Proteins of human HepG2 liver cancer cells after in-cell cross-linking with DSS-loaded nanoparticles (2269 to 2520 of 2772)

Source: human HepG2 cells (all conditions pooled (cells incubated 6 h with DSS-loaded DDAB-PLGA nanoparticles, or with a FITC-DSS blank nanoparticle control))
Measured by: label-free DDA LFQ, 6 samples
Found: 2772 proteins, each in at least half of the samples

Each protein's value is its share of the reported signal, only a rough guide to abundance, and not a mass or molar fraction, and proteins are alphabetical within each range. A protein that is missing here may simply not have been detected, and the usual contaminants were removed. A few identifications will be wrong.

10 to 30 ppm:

| symbol | protein |
| --- | --- |
| ABCC4 | ATP-binding cassette sub-family C member 4 |
| ACBD3 | Golgi resident protein GCP60 |
| ACO1 | Cytoplasmic aconitate hydratase |
| ACP2 | Lysosomal acid phosphatase |
| AIP | AH receptor-interacting protein |
| ALDH16A1 | Aldehyde dehydrogenase family 16 member A1 |
| ARFGAP2 | ADP-ribosylation factor GTPase-activating protein 2 |
| ARL6IP6 | ADP-ribosylation factor-like protein 6-interacting protein 6 |
| ASH2L | Set1/Ash2 histone methyltransferase complex subunit ASH2 |
| ATXN2 | Ataxin-2 |
| BACE2 | Beta-secretase 2 |
| BAIAP2L1 | BAR/IMD domain-containing adapter protein 2-like 1 |
| BLMH | Bleomycin hydrolase |
| BRD2 | Bromodomain-containing protein 2 |
| BUD31 | Protein BUD31 homolog |
| C9orf78 | Splicing factor C9orf78 |
| CAB39 | Calcium-binding protein 39 |
| CASP1 | Caspase-1 |
| CCDC6 | Coiled-coil domain-containing protein 6 |
| CCNT1 | Cyclin-T1 |
| CDS2 | Phosphatidate cytidylyltransferase 2 |
| CDV3 | Protein CDV3 homolog |
| CFAP20 | Cilia- and flagella-associated protein 20 |
| CHD3 | Chromodomain-helicase-DNA-binding protein 3 |
| CHORDC1 | Cysteine and histidine-rich domain-containing protein 1 |
| CHP1 | Calcineurin B homologous protein 1 |
| CIAO1 | Probable cytosolic iron-sulfur protein assembly protein CIAO1 |
| CLIC4 | Chloride intracellular channel protein 4 |
| CMAS | N-acylneuraminate cytidylyltransferase |
| CMC1 | COX assembly mitochondrial protein homolog |
| CNOT9 | CCR4-NOT transcription complex subunit 9 |
| COL7A1 | Collagen alpha-1(VII) chain |
| COMTD1 | Catechol O-methyltransferase domain-containing protein 1 |
| COX17 | Cytochrome c oxidase copper chaperone |
| CPOX | Oxygen-dependent coproporphyrinogen-III oxidase, mitochondrial |
| CPSF1 | Cleavage and polyadenylation specificity factor subunit 1 |
| CRK | Adapter molecule crk |
| CRTC3 | CREB-regulated transcription coactivator 3 |
| CTH | Cystathionine gamma-lyase |
| CTNNB1 | Catenin beta-1 |
| CTSL | Procathepsin L |
| CWC22 | Pre-mRNA-splicing factor CWC22 homolog |
| CYP2S1 | Cytochrome P450 2S1 |
| DDX51 | ATP-dependent RNA helicase DDX51 |
| DEGS1 | Sphingolipid delta(4)-desaturase DES1 |
| DHRS1 | Dehydrogenase/reductase SDR family member 1 |
| DHX33 | ATP-dependent RNA helicase DHX33 |
| DIDO1 | Death-inducer obliterator 1 |
| DIMT1 | Dimethyladenosine transferase |
| DLG1 | Disks large homolog 1 |
| DNAJC8 | DnaJ homolog subfamily C member 8 |
| DNASE2 | Deoxyribonuclease-2-alpha |
| DPF2 | Zinc finger protein ubi-d4 |
| DRG1 | Developmentally-regulated GTP-binding protein 1 |
| ECHDC1 | Ethylmalonyl-CoA decarboxylase |
| EED | Polycomb protein EED |
| EIF4E | Eukaryotic translation initiation factor 4E |
| EIF4EBP1 | Eukaryotic translation initiation factor 4E-binding protein 1 |
| ELP1 | Elongator complex protein 1 |
| EZH2 | Histone-lysine N-methyltransferase EZH2 |
| FLYWCH2 | FLYWCH family member 2 |
| GABARAPL2/GABARAPL1/GABARAP | Gamma-aminobutyric acid receptor-associated protein-like 2 |
| GCDH | Glutaryl-CoA dehydrogenase, mitochondrial |
| GDI1 | Rab GDP dissociation inhibitor alpha |
| GLYR1 | Cytokine-like nuclear factor N-PAC |
| GOLGB1 | Golgin subfamily B member 1 |
| GOLM1 | Golgi membrane protein 1 |
| GOSR1 | Golgi SNAP receptor complex member 1 |
| GPAA1 | GPI-anchor transamidase component GPAA1 |
| GPT2 | Alanine aminotransferase 2 |
| GPX8 | Probable glutathione peroxidase 8 |
| GRB2 | Growth factor receptor-bound protein 2 |
| GRSF1 | G-rich sequence factor 1 |
| GTF2F1 | General transcription factor IIF subunit 1 |
| GUSB | Beta-glucuronidase |
| HEATR3 | HEAT repeat-containing protein 3 |
| HSPG2 | Basement membrane-specific heparan sulfate proteoglycan core protein |
| IDH2 | Isocitrate dehydrogenase [NADP], mitochondrial |
| IDI1 | Isopentenyl-diphosphate Delta-isomerase 1 |
| IGFBP7 | Insulin-like growth factor-binding protein 7 |
| INTS6 | Integrator complex subunit 6 |
| IVNS1ABP | Influenza virus NS1A-binding protein |
| KAT7 | Histone acetyltransferase KAT7 |
| KIFC1 | Kinesin-like protein KIFC1 |
| KRI1 | Protein KRI1 homolog |
| LARP7 | La-related protein 7 |
| LIG1 | DNA ligase 1 |
| LRP1 | Prolow-density lipoprotein receptor-related protein 1 |
| LRRFIP1 | Leucine-rich repeat flightless-interacting protein 1 |
| LRWD1 | Leucine-rich repeat and WD repeat-containing protein 1 |
| LSG1 | Large subunit GTPase 1 homolog |
| LUC7L | Putative RNA-binding protein Luc7-like 1 |
| LYPD3 | Ly6/PLAUR domain-containing protein 3 |
| MAL2 | Protein MAL2 |
| MAP2K6 | Dual specificity mitogen-activated protein kinase kinase 6 |
| MRPL1 | Large ribosomal subunit protein uL1m |
| MRPL27 | Large ribosomal subunit protein bL27m |
| MRPL41 | Large ribosomal subunit protein mL41 |
| MRPL44 | Large ribosomal subunit protein mL44 |
| MRPL46 | Large ribosomal subunit protein mL46 |
| MRPS10 | Small ribosomal subunit protein uS10m |
| MRRF | Ribosome-recycling factor, mitochondrial |
| MTAP | S-methyl-5'-thioadenosine phosphorylase |
| NBN | Nibrin |
| NEMP1 | Nuclear envelope integral membrane protein 1 |
| NIPSNAP3A/NIPSNAP3B | Protein NipSnap homolog 3A |
| NLRP6 | NACHT, LRR and PYD domains-containing protein 6 |
| NOP9 | Nucleolar protein 9 |
| NSUN4 | 5-cytosine rRNA methyltransferase NSUN4 |
| NT5C2 | Cytosolic purine 5'-nucleotidase |
| NTMT1 | N-terminal Xaa-Pro-Lys N-methyltransferase 1 |
| NUDCD2 | NudC domain-containing protein 2 |
| NUMB | Protein numb homolog |
| NVL | Nuclear valosin-containing protein-like |
| ORMDL1/ORMDL2 | ORM1-like protein 1 |
| PAFAH1B3 | Platelet-activating factor acetylhydrolase IB subunit alpha1 |
| PARP2 | Poly [ADP-ribose] polymerase 2 |
| PCCB | Propionyl-CoA carboxylase beta chain, mitochondrial |
| PEX14 | Peroxisomal membrane protein PEX14 |
| PGP | Glycerol-3-phosphate phosphatase |
| PHC2 | Polyhomeotic-like protein 2 |
| PLPP2 | Phospholipid phosphatase 2 |
| POGLUT3 | Protein O-glucosyltransferase 3 |
| POLR1A | DNA-directed RNA polymerase I subunit RPA1 |
| POLR1E | DNA-directed RNA polymerase I subunit RPA49 |
| POLR2L | DNA-directed RNA polymerases I, II, and III subunit RPABC5 |
| PPIG | Peptidyl-prolyl cis-trans isomerase G |
| PPP4R3A | Serine/threonine-protein phosphatase 4 regulatory subunit 3A |
| PPP6R3 | Serine/threonine-protein phosphatase 6 regulatory subunit 3 |
| PREP | Prolyl endopeptidase |
| PSMG1 | Proteasome assembly chaperone 1 |
| PTPA | Serine/threonine-protein phosphatase 2A activator |
| PWP1 | Periodic tryptophan protein 1 homolog |
| QPCTL | Glutaminyl-peptide cyclotransferase-like protein |
| RANBP3 | Ran-binding protein 3 |
| RFC1 | Replication factor C subunit 1 |
| RHOT1 | Mitochondrial Rho GTPase 1 |
| RIC8A | Chaperone Ric-8A |
| RNF20 | E3 ubiquitin-protein ligase BRE1A |
| RNF213 | E3 ubiquitin-protein ligase RNF213 |
| ROR2 | Tyrosine-protein kinase transmembrane receptor ROR2 |
| RRP7A | Ribosomal RNA-processing protein 7 homolog A |
| SCO2 | Protein SCO2 homolog, mitochondrial |
| SDF2 | Stromal cell-derived factor 2 |
| SEC24D | Protein transport protein Sec24D |
| SENP3 | Sentrin-specific protease 3 |
| SH3BGRL3 | SH3 domain-binding glutamic acid-rich-like protein 3 |
| SLC30A7 | Zinc transporter 7 |
| SLC35A4 | SLC35A4 upstream open reading frame protein |
| SLC35E1 | Solute carrier family 35 member E1 |
| SMPD4 | Sphingomyelin phosphodiesterase 4 |
| SNX27 | Sorting nexin-27 |
| SP100 | Nuclear autoantigen Sp-100 |
| SPTLC1 | Serine palmitoyltransferase 1 |
| SRSF4 | Serine/arginine-rich splicing factor 4 |
| STAG1 | Cohesin subunit SA-1 |
| STX8 | Syntaxin-8 |
| SUN2 | SUN domain-containing protein 2 |
| SUPT4H1 | Transcription elongation factor SPT4 |
| SVIL | Supervillin |
| TARS2 | Threonine--tRNA ligase, mitochondrial |
| TEAD1/TEAD3 | Transcriptional enhancer factor TEF-1 |
| TEX264 | Testis-expressed protein 264 |
| THUMPD1 | THUMP domain-containing protein 1 |
| TIMM23/TIMM23B | Mitochondrial import inner membrane translocase subunit Tim23 |
| TMEM192 | Transmembrane protein 192 |
| TMEM9/TMEM9B | Proton-transporting V-type ATPase complex assembly regulator TMEM9 |
| TNPO2 | Transportin-2 |
| TOP2B | DNA topoisomerase 2-beta |
| TOR1B | Torsin-1B |
| TRMT1L | tRNA (guanine(27)-N(2))-dimethyltransferase |
| TRMT2A | tRNA (uracil-5-)-methyltransferase homolog A |
| TRMT5 | tRNA (guanine(37)-N(1))-methyltransferase |
| TSPAN6 | Tetraspanin-6 |
| TTC9C | Tetratricopeptide repeat protein 9C |
| TWF2 | Twinfilin-2 |
| UBE2D2/UBE2D3/UBE2D4/… | Ubiquitin-conjugating enzyme E2 D2 |
| UBE2L3 | Ubiquitin-conjugating enzyme E2 L3 |
| UBE2Z | Ubiquitin-conjugating enzyme E2 Z |
| UBQLN2 | Ubiquilin-2 |
| UMPS | Uridine 5'-monophosphate synthase |
| UNC45A | Protein unc-45 homolog A |
| URB2 | Unhealthy ribosome biogenesis protein 2 homolog |
| WAPL | Wings apart-like protein homolog |
| WASHC5 | WASH complex subunit 5 |
| WDR77 | Methylosome protein WDR77 |
| XXYLT1 | Xyloside xylosyltransferase 1 |
| YIPF5 | Protein YIPF5 |
| ZC3H18 | Zinc finger CCCH domain-containing protein 18 |
| ZNF598 | E3 ubiquitin-protein ligase ZNF598 |
| ZNF622 | Cytoplasmic 60S subunit biogenesis factor ZNF622 |

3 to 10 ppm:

| gene | name |
| --- | --- |
| ARFGAP1 | ADP-ribosylation factor GTPase-activating protein 1 |
| ARIH1 | E3 ubiquitin-protein ligase ARIH1 |
| ARL2 | ADP-ribosylation factor-like protein 2 |
| ATAD2 | ATPase family AAA domain-containing protein 2 |
| AUP1 | Lipid droplet-regulating VLDL assembly factor AUP1 |
| CBS | Cystathionine beta-synthase |
| CCPG1 | Cell cycle progression protein 1 |
| CLASP1 | CLIP-associating protein 1 |
| COG5 | Conserved oligomeric Golgi complex subunit 5 |
| CSTF2T | Cleavage stimulation factor subunit 2 tau variant |
| DAGLB | Diacylglycerol lipase-beta |
| DNAJC1 | DnaJ homolog subfamily C member 1 |
| DNAJC3 | DnaJ homolog subfamily C member 3 |
| DNPH1 | 5-hydroxymethyl-dUMP N-hydrolase |
| EML2 | Echinoderm microtubule-associated protein-like 2 |
| ERGIC2 | Endoplasmic reticulum-Golgi intermediate compartment protein 2 |
| FCF1 | rRNA-processing protein FCF1 homolog |
| FDXR | NADPH:adrenodoxin oxidoreductase, mitochondrial |
| GNL1 | Guanine nucleotide-binding protein-like 1 |
| GTF3C2 | General transcription factor 3C polypeptide 2 |
| HSD17B7 | 3-keto-steroid reductase/17-beta-hydroxysteroid dehydrogenase 7 |
| INTS1 | Integrator complex subunit 1 |
| ITPA | Inosine triphosphate pyrophosphatase |
| KIAA2013 | Uncharacterized protein KIAA2013 |
| LPL | Lipoprotein lipase |
| LYZ | Lysozyme C |
| MPHOSPH10 | U3 small nucleolar ribonucleoprotein protein MPP10 |
| MRPL15 | Large ribosomal subunit protein uL15m |
| MRPL28 | Large ribosomal subunit protein bL28m |
| MRPS9 | Small ribosomal subunit protein uS9m |
| NCBP2AS2 | Protein NCBP2AS2 |
| NOL10 | Nucleolar protein 10 |
| NUSAP1 | Nucleolar and spindle-associated protein 1 |
| PCNP | PEST proteolytic signal-containing nuclear protein |
| PEF1 | Peflin |
| PFDN1 | Prefoldin subunit 1 |
| PIP4P1/PIP4P2 | Type 1 phosphatidylinositol 4,5-bisphosphate 4-phosphatase |
| PKP2 | Plakophilin-2 |
| PLA2G4A | Cytosolic phospholipase A2 |
| POGZ | Pogo transposable element with ZNF domain |
| POLR1G | DNA-directed RNA polymerase I subunit RPA34 |
| POP7 | Ribonuclease P protein subunit p20 |
| PSMF1 | Proteasome inhibitor PI31 subunit |
| RAB3GAP1 | Rab3 GTPase-activating protein catalytic subunit |
| RIF1 | Telomere-associated protein RIF1 |
| RRAGC/RRAGD | Ras-related GTP-binding protein C |
| RRAS | Ras-related protein R-Ras |
| SH3GLB2 | Endophilin-B2 |
| SURF1 | Surfeit locus protein 1 |
| SUSD2 | Sushi domain-containing protein 2 |
| TBCD | Tubulin-specific chaperone D |
| TIMM29 | Mitochondrial import inner membrane translocase subunit Tim29 |
| TK2 | Thymidine kinase 2, mitochondrial |
| UBE2S | Ubiquitin-conjugating enzyme E2 S |
| UBL5 | Ubiquitin-like protein 5 |
| VAMP7 | Vesicle-associated membrane protein 7 |
| WDR11 | WD repeat-containing protein 11 |
| WLS | Protein wntless homolog |
| YME1L1 | ATP-dependent zinc metalloprotease YME1L1 |
| ZC3H4 | Zinc finger CCCH domain-containing protein 4 |
| ZNF148 | Zinc finger protein 148 |